**TAFAZZIN (Tafazzin) in Homo sapiens [Q16635]**

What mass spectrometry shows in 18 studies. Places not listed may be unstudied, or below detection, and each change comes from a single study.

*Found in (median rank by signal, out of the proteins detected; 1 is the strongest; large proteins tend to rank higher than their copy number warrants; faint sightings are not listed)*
  A549 cells; #5000 of 7900 (3 studies, 4100 to 5500)
  SW480 cells; #5300 of 8800 (2 studies, 5200 to 5300)
  PANC-1 cells; #5200 of 7800 (1 study)
  MCF7 cells; #5100 of 7300 (1 study)
  HEK293 cells; #5600 of 8100 (1 study)
  mobilized peripheral blood CD34+ cells; #5700 of 8300 (1 study)
  Merkel cell carcinoma xenograft tumor (Homo sapiens with Mus musculus); #6700 of 11000 (1 study)

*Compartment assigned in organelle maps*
  mitochondrion; HEK293 cells

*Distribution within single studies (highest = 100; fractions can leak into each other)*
  MDA-MB-453 cells 100, SUM185PE cells 81, MDA-MB-468 cells 77, MDA-MB-231 cells 53, down to HCC1599 cells 27
  Kasumi-10 cells 100, ALL-PO cells 70, TMD5 cells 62, BE-13 cells 59, down to A3 cells 23

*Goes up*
  pitavastatin (24 h) vs DMSO, in BRAF-inhibitor resistant cells, in human K029A melanoma cells: 1.3-fold (n=3)
  PRLX-93936 (500 nM, 10 h) vs DMSO, in human PANC-1 pancreatic cancer cells: 1.8-fold (n=3)
  SW620 vs SW480 cells, in human SW620 colorectal adenocarcinoma cells vs human SW480 colorectal adenocarcinoma cells: 1.4-fold (n=3)

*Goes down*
  COX6B1 knockout vs wild type, in human HEK293 cells: quantified only in Wild type (n=3)
  chronic BRAF-inhibitor resistant vs parental, both DMSO-treated, in human K029A melanoma cells: 2.1-fold (n=3)
  5 uM brequinar (7 days) vs DMSO, in human PaTu-8902 pancreatic cancer cells: 1.9-fold (n=3)
  compound T (48 h) vs DMSO, in human PC3 cells: 2.5-fold (n=3)
  10 µM TBBPA vs DMSO (8 days), in in vitro differentiated human SGBS adipocytes: 1.9-fold (n=4)